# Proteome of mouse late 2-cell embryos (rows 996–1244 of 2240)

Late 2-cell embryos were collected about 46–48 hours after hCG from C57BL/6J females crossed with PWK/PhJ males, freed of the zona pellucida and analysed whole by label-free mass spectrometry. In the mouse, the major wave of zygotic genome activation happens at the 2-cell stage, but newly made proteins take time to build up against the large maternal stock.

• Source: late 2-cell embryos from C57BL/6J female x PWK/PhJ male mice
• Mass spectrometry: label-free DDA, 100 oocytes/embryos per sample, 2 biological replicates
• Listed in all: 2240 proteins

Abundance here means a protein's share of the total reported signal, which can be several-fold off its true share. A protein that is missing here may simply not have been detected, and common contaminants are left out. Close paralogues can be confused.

rank	gene_name	accession	name	share (ppm)
996	Picalm	Q7M6Y3	Phosphatidylinositol-binding clathrin assembly protein	44
997	Necap2	Q9D1J1	Adaptin ear-binding coat-associated protein 2	44
998	Zfp57	Q8C6P8	Zinc finger protein 57	44
999	Degs1	O09005	Sphingolipid delta(4)-desaturase DES1	44
1000	Sbds	P70122	Ribosome maturation protein SBDS	44
1001	Rcn2	Q8BP92	Reticulocalbin-2	44
1002	Ap1m1	P35585	AP-1 complex subunit mu-1	44
1003	Ogt	Q8CGY8	UDP-N-acetylglucosamine--peptide N-acetylglucosaminyltransferase 110 kDa subunit	44
1004	Mdm4	O35618	Protein Mdm4	44
1005	Sucla2	Q9Z2I9	Succinate--CoA ligase [ADP-forming] subunit beta, mitochondrial	44
1006	Astl	Q6HA09	Astacin-like metalloendopeptidase	44
1007	Pccb	Q99MN9	Propionyl-CoA carboxylase beta chain, mitochondrial	44
1008	Rpl18	P35980	Large ribosomal subunit protein eL18	44
1009	Upf1	Q9EPU0	Regulator of nonsense transcripts 1	44
1010	Atp5me	Q06185	ATP synthase F(0) complex subunit e, mitochondrial	43
1011	Stt3b	Q3TDQ1	Dolichyl-diphosphooligosaccharide--protein glycosyltransferase subunit STT3B	43
1012	Slc30a3	P97441	Probable proton-coupled zinc antiporter SLC30A3	43
1013	Ndufa10	Q99LC3	NADH dehydrogenase [ubiquinone] 1 alpha subcomplex subunit 10, mitochondrial	43
1014	Stub1	Q9WUD1	E3 ubiquitin-protein ligase CHIP	43
1015	Rpl24	Q8BP67	Large ribosomal subunit protein eL24	43
1016	Dop1b	Q3UHQ6	Protein DOP1B	43
1017	Lamtor3	O88653	Ragulator complex protein LAMTOR3	43
1018	Hscb	Q8K3A0	Iron-sulfur cluster co-chaperone protein HscB	43
1019	Sar1a	P36536	Small COPII coat GTPase SAR1A	43
1020	Khdc1a	Q3UWR2	KH homology domain-containing protein 1A	43
1021	Naa35	Q6PHQ8	N-alpha-acetyltransferase 35, NatC auxiliary subunit	43
1022	Mtus1	Q5HZI1	Microtubule-associated tumor suppressor 1 homolog	42
1023	Bub3	Q9WVA3	Mitotic checkpoint protein BUB3	42
1024	Kntc1	Q8C3Y4	Kinetochore-associated protein 1	42
1025	Map1b	P14873	Microtubule-associated protein 1B	42
1026	Tomm70	Q9CZW5	Mitochondrial import receptor subunit TOM70	42
1027	Mfge8	P21956	Lactadherin	42
1028	Rpl23a	P62751	Large ribosomal subunit protein uL23	42
1029	Slc44a2	Q8BY89	Choline transporter-like protein 2	42
1030	Rps9	Q6ZWN5	Small ribosomal subunit protein uS4	42
1031	Farsb	Q9WUA2	Phenylalanine--tRNA ligase beta subunit	41
1032	Gmfb	Q9CQI3	Glia maturation factor beta	41
1033	Scfd2	Q8BTY8	Sec1 family domain-containing protein 2	41
1034	Pigs	Q6PD26	GPI-anchor transamidase component PIGS	41
1035	Gnai3	Q9DC51	Guanine nucleotide-binding protein G(i) subunit alpha-3	41
1036	Eftud2	O08810	116 kDa U5 small nuclear ribonucleoprotein component	41
1037	Rabggta	Q9JHK4	Geranylgeranyl transferase type-2 subunit alpha	41
1038	Arl1	P61211	ADP-ribosylation factor-like protein 1	41
1039	Stx17	Q9D0I4	Syntaxin-17	41
1040	Nup54	Q8BTS4	Nuclear pore complex protein Nup54	41
1041	Mtmr7	Q9Z2C9	Phosphatidylinositol-3-phosphate phosphatase MTMR7	41
1042	Parp4	E9PYK3	Protein mono-ADP-ribosyltransferase PARP4	41
1043	Ppp2r5c	Q60996	Serine/threonine-protein phosphatase 2A 56 kDa regulatory subunit gamma isoform	41
1044	Ptpa	P58389	Serine/threonine-protein phosphatase 2A activator	40
1045	Nomo1	Q6GQT9	BOS complex subunit NOMO1	40
1046	Eif4a3	Q91VC3	Eukaryotic initiation factor 4A-III	40
1047	Uqcrfs1	Q9CR68	Cytochrome b-c1 complex subunit Rieske, mitochondrial	40
1048	Atp1b3	P97370	Sodium/potassium-transporting ATPase subunit beta-3	40
1049	Vma12	Q5SYH2	Vacuolar ATPase assembly protein VMA12	40
1050	Ptbp1	P17225	Polypyrimidine tract-binding protein 1	40
1051	Ssb	P32067	Lupus La protein homolog	40
1052	Hat1	Q8BY71	Histone acetyltransferase type B catalytic subunit	40
1053	Uqcr10	Q8R1I1	Cytochrome b-c1 complex subunit 9	39
1054	Psmd10	Q9Z2X2	26S proteasome non-ATPase regulatory subunit 10	39
1055	Acot9	Q9R0X4	Acyl-coenzyme A thioesterase 9, mitochondrial	39
1056	Samhd1	Q60710	Deoxynucleoside triphosphate triphosphohydrolase SAMHD1	39
1057	Arhgap12	Q8C0D4	Rho GTPase-activating protein 12	39
1058	Rpa2	Q62193	Replication protein A 32 kDa subunit	39
1059	Mpst	Q99J99	3-mercaptopyruvate sulfurtransferase	39
1060	Ola1	Q9CZ30	Obg-like ATPase 1	39
1061	Sh3glb2	Q8R3V5	Endophilin-B2	39
1062	Rpl13a	P19253	Large ribosomal subunit protein uL13	39
1063	Ubxn1	Q922Y1	UBX domain-containing protein 1	39
1064	Psmd14	O35593	26S proteasome non-ATPase regulatory subunit 14	39
1065	Ube2o	Q6ZPJ3	(E3-independent) E2 ubiquitin-conjugating enzyme UBE2O	39
1066	Nucb1	Q02819	Nucleobindin-1	38
1067	Cep55	Q8BT07	Centrosomal protein of 55 kDa	38
1068	Psmb7	P70195	Proteasome subunit beta type-7	38
1069	Dnm2	P39054	Dynamin-2	38
1070	Ube2v1/Ube2v2	Q9CZY3	Ubiquitin-conjugating enzyme E2 variant 1	38
1071	Cnbp	P53996	CCHC-type zinc finger nucleic acid binding protein	38
1072	Tmem168	Q91VX9	Transmembrane protein 168	38
1073	Stard13	Q923Q2	StAR-related lipid transfer protein 13	38
1074	Srsf1	Q6PDM2	Serine/arginine-rich splicing factor 1	38
1075	Atp5pb	Q9CQQ7	ATP synthase peripheral stalk subunit b, mitochondrial	38
1076	Psmd8	Q9CX56	26S proteasome non-ATPase regulatory subunit 8	38
1077	Mapk3	Q63844	Mitogen-activated protein kinase 3	38
1078	Ttc38	A3KMP2	Tetratricopeptide repeat protein 38	38
1079	Synj1	Q8CHC4	Synaptojanin-1	38
1080	Erlin2	Q8BFZ9	Erlin-2	38
1081	Eif4e	P63073	Eukaryotic translation initiation factor 4E	37
1082	Lsm4	Q9QXA5	U6 snRNA-associated Sm-like protein LSm4	37
1083	Hsdl2	Q2TPA8	Hydroxysteroid dehydrogenase-like protein 2	37
1084	Sil1	Q9EPK6	Nucleotide exchange factor SIL1	37
1085	Hnrnpc	Q9Z204	Heterogeneous nuclear ribonucleoproteins C1/C2	37
1086	Nup133	Q8R0G9	Nuclear pore complex protein Nup133	37
1087	Htra2	Q9JIY5	Serine protease HTRA2, mitochondrial	37
1088	Ldha	P06151	L-lactate dehydrogenase A chain	37
1089	Echdc1	Q9D9V3	Ethylmalonyl-CoA decarboxylase	37
1090	Arhgap1	Q5FWK3	Rho GTPase-activating protein 1	37
1091	Stbd1	Q8C7E7	Starch-binding domain-containing protein 1	37
1092	Rps11	P62281	Small ribosomal subunit protein uS17	37
1093	Bzw1	Q9CQC6	eIF5-mimic protein 2	37
1094	Vps4a	Q8VEJ9	Vacuolar protein sorting-associated protein 4A	37
1095	Rrm1	P07742	Ribonucleoside-diphosphate reductase large subunit	37
1096	Eefsec	Q9JHW4	Selenocysteine-specific elongation factor	37
1097	Ankrd44	B2RXR6	Serine/threonine-protein phosphatase 6 regulatory ankyrin repeat subunit B	37
1098	Serbp1	Q9CY58	SERPINE1 mRNA-binding protein 1	36
1099	Rpl9	P51410	Large ribosomal subunit protein uL6	36
1100	Mindy3	Q9CV28	Ubiquitin carboxyl-terminal hydrolase MINDY-3	36
1101	Top1	Q04750	DNA topoisomerase 1	36
1102	Dpp3	Q99KK7	Dipeptidyl peptidase 3	36
1103	Ndufa9	Q9DC69	NADH dehydrogenase [ubiquinone] 1 alpha subcomplex subunit 9, mitochondrial	36
1104	Ndufab1	Q9CR21	Acyl carrier protein, mitochondrial	36
1105	Set	Q9EQU5	Protein SET	36
1106	Lbr	Q3U9G9	Delta(14)-sterol reductase LBR	36
1107	Gcnt4	E9Q649	Beta-1,3-galactosyl-O-glycosyl-glycoprotein beta-1,6-N-acetylglucosaminyltransferase 4	36
1108	Mat2a	Q3THS6	S-adenosylmethionine synthase isoform type-2	36
1109	Lsm14a	Q8K2F8	Protein LSM14 homolog A	36
1110	Gpx4	O70325	Phospholipid hydroperoxide glutathione peroxidase GPX4	36
1111	Coro1b	Q9WUM3	Coronin-1B	36
1112	Tpm1/Tpm2	P58771	Tropomyosin alpha-1 chain	36
1113	Ctbp2	P56546	C-terminal-binding protein 2	36
1114	Csrp1	P97315	Cysteine and glycine-rich protein 1	36
1115	Golm1	Q91XA2	Golgi membrane protein 1	36
1116	Dhfr	P00375	Dihydrofolate reductase	35
1117	Dhodh	O35435	Dihydroorotate dehydrogenase (quinone), mitochondrial	35
1118	Preb	Q9WUQ2	Guanine nucleotide-exchange factor SEC12	35
1119	Ube3a	O08759	Ubiquitin-protein ligase E3A	35
1120	Dnajc9	Q91WN1	DnaJ homolog subfamily C member 9	35
1121	Chmp5	Q9D7S9	Charged multivesicular body protein 5	35
1122	Stx5	Q8K1E0	Syntaxin-5	35
1123	Oxsr1	Q6P9R2	Serine/threonine-protein kinase OSR1	35
1124	Agps	Q8C0I1	Alkyldihydroxyacetonephosphate synthase, peroxisomal	35
1125	Itpa	Q9D892	Inosine triphosphate pyrophosphatase	35
1126	Wipi2	Q80W47	WD repeat domain phosphoinositide-interacting protein 2	35
1127	Arpp19	P56212	cAMP-regulated phosphoprotein 19	35
1128	Rab4b	Q91ZR1	Ras-related protein Rab-4B	35
1129	Rps27l	Q6ZWY3	Small ribosomal subunit protein eS27-like	34
1130	Rpl15	Q9CZM2	Large ribosomal subunit protein eL15	34
1131	Uqcrh	P99028	Cytochrome b-c1 complex subunit 6, mitochondrial	34
1132	Pbdc1	Q9D0B6	Protein PBDC1	34
1133	Hikeshi	Q9DD02	Protein Hikeshi	34
1134	Mindy1	Q76LS9	Ubiquitin carboxyl-terminal hydrolase MINDY-1	34
1135	Psmd6	Q99JI4	26S proteasome non-ATPase regulatory subunit 6	34
1136	Cit	P49025	Citron Rho-interacting kinase	34
1137	Chmp4b	Q9D8B3	Charged multivesicular body protein 4b	34
1138	Nup62	Q63850	Nuclear pore glycoprotein p62	34
1139	Ube2h	P62257	Ubiquitin-conjugating enzyme E2 H	34
1140	Gfm1	Q8K0D5	Elongation factor G, mitochondrial	34
1141	Pnp	P23492	Purine nucleoside phosphorylase	34
1142	Hnrnpdl	Q9Z130	Heterogeneous nuclear ribonucleoprotein D-like	34
1143	Lpcat1	Q3TFD2	Lysophosphatidylcholine acyltransferase 1	34
1144	Pdhx	Q8BKZ9	Pyruvate dehydrogenase protein X component, mitochondrial	34
1145	Aaas	P58742	Aladin	33
1146	Pcbd1	P61458	Pterin-4-alpha-carbinolamine dehydratase	33
1147	Oosp1	Q925U0	Oocyte-secreted protein 1	33
1148	Ndc1	Q8VCB1	Nucleoporin NDC1	33
1149	Eif2ak4	Q9QZ05	eIF-2-alpha kinase GCN2	33
1150	Asph	Q8BSY0	Aspartyl/asparaginyl beta-hydroxylase	33
1151	Ndufb5	Q9CQH3	NADH dehydrogenase [ubiquinone] 1 beta subcomplex subunit 5, mitochondrial	33
1152	Fam162a	Q9D6U8	Protein FAM162A	33
1153	Tsfm	Q9CZR8	Elongation factor Ts, mitochondrial	33
1154	Ociad1	Q9CRD0	OCIA domain-containing protein 1	33
1155	Rpa3	Q9CQ71	Replication protein A 14 kDa subunit	33
1156	Cgn	P59242	Cingulin	33
1157	Fermt2	Q8CIB5	Fermitin family homolog 2	33
1158	Sel1l	Q9Z2G6	Protein sel-1 homolog 1	33
1159	Acsl4	Q9QUJ7	Long-chain-fatty-acid--CoA ligase 4	33
1160	Wnk2	Q3UH66	Serine/threonine-protein kinase WNK2	33
1161	Srprb	P47758	Signal recognition particle receptor subunit beta	33
1162	Aprt	P08030	Adenine phosphoribosyltransferase	33
1163	Eif5b	Q05D44	Eukaryotic translation initiation factor 5B	32
1164	Rpa1	Q8VEE4	Replication protein A 70 kDa DNA-binding subunit	32
1165	Bcap31	Q61335	B-cell receptor-associated protein 31	32
1166	Uba3	Q8C878	NEDD8-activating enzyme E1 catalytic subunit	32
1167	Man2c1	Q91W89	Alpha-mannosidase 2C1	32
1168	Brox	Q8K2Q7	BRO1 domain-containing protein BROX	32
1169	Naa30	Q8CES0	N-alpha-acetyltransferase 30	32
1170	Cab39	Q06138	Calcium-binding protein 39	32
1171	Igf2bp3	Q9CPN8	Insulin-like growth factor 2 mRNA-binding protein 3	32
1172	Srrm2	Q8BTI8	Serine/arginine repetitive matrix protein 2	32
1173	Rcc2	Q8BK67	Protein RCC2	32
1174	Tusc3	Q8BTV1	Dolichyl-diphosphooligosaccharide--protein glycosyltransferase subunit TUSC3	32
1175	Atg12	Q9CQY1	Ubiquitin-like protein ATG12	31
1176	Nub1	P54729	NEDD8 ultimate buster 1	31
1177	Rangap1	P46061	Ran GTPase-activating protein 1	31
1178	Lsm8	Q6ZWM4	U6 snRNA-associated Sm-like protein LSm8	31
1179	Cul2	Q9D4H8	Cullin-2	31
1180	Rps13	P62301	Small ribosomal subunit protein uS15	31
1181	Cox6a1	P43024	Cytochrome c oxidase subunit 6A1, mitochondrial	31
1182	Baiap2l1	Q9DBJ3	BAR/IMD domain-containing adapter protein 2-like 1	31
1183	Rab5a	Q9CQD1	Ras-related protein Rab-5A	31
1184	Dppa3	Q8QZY3	Developmental pluripotency-associated protein 3	31
1185	Mthfd2	P18155	Bifunctional methylenetetrahydrofolate dehydrogenase/cyclohydrolase, mitochondrial	31
1186	RtcA	Q9D7H3	RNA 3'-terminal phosphate cyclase	31
1187	Shcbp1	Q9Z179	SHC SH2 domain-binding protein 1	31
1188	Nup98	Q6PFD9	Nuclear pore complex protein Nup98-Nup96	31
1189	Pex11b	Q9Z210	Peroxisomal membrane protein 11B	31
1190	Atp6ap2	Q9CYN9	Renin receptor	31
1191	Sptbn1	Q62261	Spectrin beta chain, non-erythrocytic 1	31
1192	Tbcb	Q9D1E6	Tubulin-folding cofactor B	30
1193	Abce1	P61222	ATP-binding cassette sub-family E member 1	30
1194	Amdhd2	Q8JZV7	N-acetylglucosamine-6-phosphate deacetylase	30
1195	Sfpq	Q8VIJ6	Splicing factor, proline- and glutamine-rich	30
1196	Laptm4b	Q91XQ6	Lysosomal-associated transmembrane protein 4B	30
1197	Sirt5	Q8K2C6	NAD-dependent protein deacylase sirtuin-5, mitochondrial	30
1198	Thnsl1	Q8BH55	Threonine synthase-like 1	30
1199	Os9	Q8K2C7	Protein OS-9	30
1200	Csde1	Q91W50	Cold shock domain-containing protein E1	30
1201	Tax1bp1	Q3UKC1	Tax1-binding protein 1 homolog	30
1202	Eps15l1	Q60902	Epidermal growth factor receptor substrate 15-like 1	30
1203	Arl2	Q9D0J4	ADP-ribosylation factor-like protein 2	30
1204	Ctnnb1	Q02248	Catenin beta-1	30
1205	Rrm2	P11157	Ribonucleoside-diphosphate reductase subunit M2	30
1206	Pgm2	Q7TSV4	Phosphopentomutase	29
1207	Rida	P52760	2-iminobutanoate/2-iminopropanoate deaminase	29
1208	Scyl2	Q8CFE4	SCY1-like protein 2	29
1209	Coro7	Q9D2V7	Coronin-7	29
1210	Kpna7	C0LLJ0	Importin subunit alpha-8	29
1211	Rab9a	Q9R0M6	Ras-related protein Rab-9A	29
1212	Nrbp1	Q99J45	Nuclear receptor-binding protein	29
1213	Rpl10/Rpl10l	Q6ZWV3	Large ribosomal subunit protein uL16	29
1214	Apool	Q78IK4	MICOS complex subunit Mic27	29
1215	Rala/Ralb	P63321	Ras-related protein Ral-A	29
1216	Ndufv2	Q9D6J6	NADH dehydrogenase [ubiquinone] flavoprotein 2, mitochondrial	29
1217	Tm9sf3	Q9ET30	Transmembrane 9 superfamily member 3	29
1218	Acaa2	Q8BWT1	3-ketoacyl-CoA thiolase, mitochondrial	29
1219	Abr	Q5SSL4	Active breakpoint cluster region-related protein	29
1220	Rab8a	P55258	Ras-related protein Rab-8A	29
1221	Wtap	Q9ER69	Pre-mRNA-splicing regulator WTAP	29
1222	Uqcc2	Q9CQY6	Ubiquinol-cytochrome c reductase complex assembly factor 2	29
1223	Fxr2	Q9WVR4	RNA-binding protein FXR2	28
1224	Acot13	Q9CQR4	Acyl-coenzyme A thioesterase 13	28
1225	Farsa	Q8C0C7	Phenylalanine--tRNA ligase alpha subunit	28
1226	Bag6	Q9Z1R2	Large proline-rich protein BAG6	28
1227	Abcb6	Q9DC29	ATP-binding cassette sub-family B member 6	28
1228	Rab5b	P61021	Ras-related protein Rab-5B	28
1229	Fus	P56959	RNA-binding protein FUS	28
1230	Hmgb1	P63158	High mobility group protein B1	28
1231	Scamp3	O35609	Secretory carrier-associated membrane protein 3	28
1232	Nudt7	Q99P30	Peroxisomal coenzyme A diphosphatase NUDT7	28
1233	Etfdh	Q921G7	Electron transfer flavoprotein-ubiquinone oxidoreductase, mitochondrial	28
1234	Acads	Q07417	Short-chain specific acyl-CoA dehydrogenase, mitochondrial	28
1235	Suclg1	Q9WUM5	Succinate--CoA ligase [ADP/GDP-forming] subunit alpha, mitochondrial	28
1236	Rps16	P14131	Small ribosomal subunit protein uS9	28
1237	Calu	O35887	Calumenin	28
1238	Ndufs4	Q9CXZ1	NADH dehydrogenase [ubiquinone] iron-sulfur protein 4, mitochondrial	27
1239	Exoc1	Q8R3S6	Exocyst complex component 1	27
1240	Ap2a1	P17426	AP-2 complex subunit alpha-1	27
1241	Nup37	Q9CWU9	Nucleoporin Nup37	27
1242	Ist1	Q9CX00	IST1 homolog	27
1243	Pithd1	Q8BWR2	PITH domain-containing protein 1	27
1244	Ugp2	Q91ZJ5	UTP--glucose-1-phosphate uridylyltransferase	27